**LOC107942800 – L-ascorbate oxidase homolog, Gossypium hirsutum**

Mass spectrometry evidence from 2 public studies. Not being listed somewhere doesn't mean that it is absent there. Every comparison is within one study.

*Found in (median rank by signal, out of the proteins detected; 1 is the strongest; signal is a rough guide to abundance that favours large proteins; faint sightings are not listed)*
- mature pollen | no. 18 of 4400 (1 study)
- pollen | no. 29 of 810 (1 study)
- pollen, binucleate microspore stage | no. 190 of 4500 (1 study)
- anther | no. 2100 of 3100 (1 study)